**Proteins captured with HaloTag-Neuropilin-1 after 3 minutes of endocytosis in human umbilical cord endothelial cells**

Neuropilin-1 (NRP1) acts as an endocytic chaperone for adhesion receptors such as VE-cadherin and integrins in endothelial cells. In primary human umbilical cord endothelial cells, NRP1 carrying an extracellular HaloTag was labelled on the surface with a membrane-impermeable biotin-chloroalkane ligand. The cells were then warmed to 37 °C for 3 minutes so that some of the receptor could be internalized. Streptavidin pull-downs were compared with pull-downs from unlabelled cells, and the captured material includes both surface and early endosomal partners.

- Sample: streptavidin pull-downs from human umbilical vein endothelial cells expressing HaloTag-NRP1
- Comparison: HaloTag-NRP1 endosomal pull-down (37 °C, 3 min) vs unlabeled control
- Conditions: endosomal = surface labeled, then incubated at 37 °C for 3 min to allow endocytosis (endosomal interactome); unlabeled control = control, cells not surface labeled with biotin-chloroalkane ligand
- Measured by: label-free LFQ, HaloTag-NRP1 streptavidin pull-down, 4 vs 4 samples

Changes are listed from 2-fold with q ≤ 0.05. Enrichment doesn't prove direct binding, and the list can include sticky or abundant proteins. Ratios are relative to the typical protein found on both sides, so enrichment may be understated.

Of 1148 proteins compared, 1 was enriched.

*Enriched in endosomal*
Gene,Description,Fold change
NRP1,Neuropilin-1,110x

Neuropilin-1, the bait, stands out as the dominant enriched protein. Only part of the labelled receptor is endocytosed in 3 minutes, so this capture mixes surface and endosomal complexes. The tagged construct is mouse Nrp1, detected through peptides that mouse and human NRP1 share.